mrpl27, Large ribosomal subunit protein bL27m, Danio rerio

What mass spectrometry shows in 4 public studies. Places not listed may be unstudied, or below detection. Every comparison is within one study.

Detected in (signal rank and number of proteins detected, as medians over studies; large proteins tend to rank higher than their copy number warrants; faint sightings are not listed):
- PAC2 cells: no. 1900 of 6400 (1 study)
- liver: no. 1900 of 5200 (1 study)
- ventricle: no. 2100 of 5000 (1 study)
- larval trunk: no. 2700 of 5700 (1 study)
- atrium: no. 3100 of 5300 (1 study)

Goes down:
- day 28 (late stationary phase) vs day 4 (early exponential phase), in zebrafish PAC2 embryonic cell line cultured cells: 1.6× (n=3)
- day 18 (early stationary phase) vs day 7 (mid-exponential phase), in zebrafish PAC2 embryonic cell line cultured cells: 1.7× (n=3)